## PA1622 (Probable hydrolase) in Pseudomonas aeruginosa

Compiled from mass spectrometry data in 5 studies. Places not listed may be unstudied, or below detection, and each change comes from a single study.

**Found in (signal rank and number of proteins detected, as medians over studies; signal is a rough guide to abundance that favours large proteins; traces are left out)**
* cultured cells (Pseudomonas aeruginosa with Pseudomonas phage WCHPA-P1) | no. 2200 of 3400 (1 study)
* cultured cells | no. 2400 of 3900 (3 studies, 2400 to 2700)

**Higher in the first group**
* oxaborole-resistant mutant 7 vs wild type [Pseudomonas aeruginosa cultured in LB medium to early stationary phase]: 1.5x (n=4)
* 10 µM D3 vs DMSO [Pseudomonas aeruginosa PAO1 cells]: 1.8x (n=4)